**Glycolate oxidase 1 (GLO1), Arabidopsis thaliana**

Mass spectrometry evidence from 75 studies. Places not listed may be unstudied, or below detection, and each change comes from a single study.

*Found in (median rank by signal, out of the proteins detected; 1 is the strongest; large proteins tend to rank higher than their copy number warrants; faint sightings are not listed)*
* seedling (Arabidopsis thaliana with Actinacidiphila bryophytorum) [rank 15 of 2400 (1 study)]
* seedling (Arabidopsis thaliana with Actinacidiphila cocklensis) [rank 16 of 2400 (1 study)]
* shoot [rank 37 of 4400 (5 studies, 19 to 360)]
* rosette [rank 29 of 2500 (5 studies, 19 to 50)]
* seedling [rank 50 of 3800 (19 studies, middle half 34 to 110)]
* leaf [rank 59 of 2500 (15 studies, middle half 38 to 88)]
* whole plant [rank 95 of 4600 (5 studies, 75 to 610)]
* leaf epidermis (Arabidopsis thaliana with Fusarium graminearum) [rank 320 of 3600 (1 study)]
* leaf epidermis [rank 380 of 3700 (1 study)]
* cultured cells [rank 640 of 3500 (1 study)]
* phyllosphere (Methylobacterium extorquens with Arabidopsis thaliana) [rank 600 of 2200 (1 study)]
* seed [rank 1200 of 7800 (1 study)]
* root [rank 1100 of 6600 (3 studies, 880 to 1300)]
* dry seed [rank 760 of 2800 (1 study)]
* cell suspension culture [rank 1000 of 4800 (1 study)]

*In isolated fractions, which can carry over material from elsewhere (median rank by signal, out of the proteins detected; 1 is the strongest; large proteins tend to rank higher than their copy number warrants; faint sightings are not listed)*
* leaf, cell wall [rank 25 of 2300 (1 study)]
* leaf, ammonium sulfate fraction [rank 24 of 1300 (1 study)]
* leaf, membranes [rank 91 of 2600 (1 study)]
* leaf apoplast, apoplastic fluid [rank 120 of 1800 (1 study)]
* leaf, thylakoid BN-PAGE band 2 [rank 67 of 440 (1 study)]
* leaf, apoplastic fluid [rank 130 of 1300 (1 study)]
* shoot, thylakoids [rank 190 of 2600 (1 study)]
* leaf apoplast, apoplastic fluid (Arabidopsis thaliana with Albugo laibachii) [rank 180 of 2000 (1 study)]
* leaf, thylakoid membranes [rank 150 of 1100 (3 studies, 96 to 350)]
* leaf, Golgi apparatus [rank 130 of 730 (1 study)]
* leaf apoplast, apoplastic fluid (Arabidopsis thaliana with Albugo candida) [rank 240 of 2000 (1 study)]
* hypocotyl, membranes [rank 170 of 910 (1 study)]
* leaf, chloroplasts [rank 260 of 1400 (1 study)]
* chloroplasts [rank 320 of 2000 (2 studies, 78 to 550)]
* leaf nuclei, nuclear extract [rank 280 of 1600 (1 study)]
* inflorescence, nuclei-enriched extract [rank 720 of 3200 (1 study)]

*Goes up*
* dry seeds of Arabidopsis thaliana | YFP-AFP2 overexpression vs dwa1 dwa2 double mutant, both in dwa1 dwa2 background | 2.7x (n=3)
* seeds of Arabidopsis thaliana Col-0 | 48 h vs 26 h after imbibition | 2.3x (n=3)
* seeds of Arabidopsis thaliana Col-0 | 72 h vs 48 h after imbibition | 6x (n=3)
* whole seedlings of Arabidopsis thaliana Col-0 grown 3 days in the dark | 24 h white light vs 0 h (etiolated) | 4.2x (n=3)
* whole seedlings of Arabidopsis thaliana Col-0 grown 3 days in the dark | 48 h white light vs 0 h (etiolated) | 7.7x (n=3)
* whole seedlings of Arabidopsis thaliana Col-0 grown 3 days in the dark | 72 h white light vs 0 h (etiolated) | 11x (n=3)
* whole seedlings of Arabidopsis thaliana Col-0 grown 3 days in the dark | 96 h white light vs 0 h (etiolated) | 12x (n=3)
* Arabidopsis thaliana cell suspension cultures | light-grown vs dark-grown | 3.2x (n=4)

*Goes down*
* Arabidopsis thaliana suspension cell cultures | phosphate vs phosphate-starved | 1.7x (n=4)
* chromatin-enriched fraction of 5-day-old etiolated Arabidopsis thaliana Col-0 seedling shoots | jasmonic acid vs control medium | 7.8x (n=2)
* chromatin-enriched fraction of 5-day-old etiolated Arabidopsis thaliana al6 mutant seedling shoots | jasmonic acid vs control medium | 5.5x (n=3)
* rosette leaves of Arabidopsis thaliana Col-0 plants | combined high light and chilling stress (72 h) vs control conditions, in Col-0 | 1.5x (n=3)
* rosette leaves of hydroponically grown Arabidopsis thaliana Col-0 plants | simultaneous copper and iron deficiency vs control | 1.6x (n=4)
* seedlings of Arabidopsis thaliana Col-0 | gun1-101 clpc1 double mutant (20 days) vs wild type (11 days) | 1.5x (n=3)
* 3-day-old Arabidopsis thaliana seedlings | bpg2 mutant with heterozygous uS10c deletion vs wild type | 1.9x (n=3)
* seedlings of Arabidopsis thaliana Col-0 | 150 mM NaCl for 2 days vs untreated, in Col-0 | 1.6x (n=3)
* 6-day-old Arabidopsis thaliana Col-0 seedlings | lincomycin vs untreated, in Col-0 | 12x (n=3)
* 6-day-old Arabidopsis thaliana gun1-102 mutant seedlings | lincomycin vs untreated, in gun1-102 mutant | 8.8x (n=3)
* whole Arabidopsis thaliana plants | var1-1 mutant vs wild type, under cold stress at 12 °C | 2.2x (n=3)
* Arabidopsis thaliana Col-0 plants | nitrogen starvation vs control with nitrogen | 3.3x (n=4)

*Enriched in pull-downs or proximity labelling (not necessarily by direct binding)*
* streptavidin pull-downs of mitochondria from Arabidopsis thaliana root cell cultures | MTF BirA mitochondrial pull-down vs wild-type control pull-down | 4.4x (n=3)
* mRACE affinity purifications from Arabidopsis thaliana root cultures | mRACE pull-down of MTF-labelled mitochondria vs wild-type negative control, root cultures | 4.5x (n=3)
* anti-GFP pull-downs from three-week-old Arabidopsis thaliana plants | SWP73A-YFP pull-down vs YFP-only control | 2.2x (n=6)
* streptavidin pull-downs of biotinylated proteins from Arabidopsis thaliana seedlings expressing TurboID | ERC1-TurboID pull-down vs TurboID alone | 3.6x (n=3)

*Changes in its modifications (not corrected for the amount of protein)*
* K230 ubiquitination (K-ε-GG) (Q9LRR9): 10-day-old Arabidopsis thaliana seedlings | dexamethasone (10 µM, 6 h, VND7 induction) vs mock, in VND7-VP16-GR line | 1.5x lower (n=4)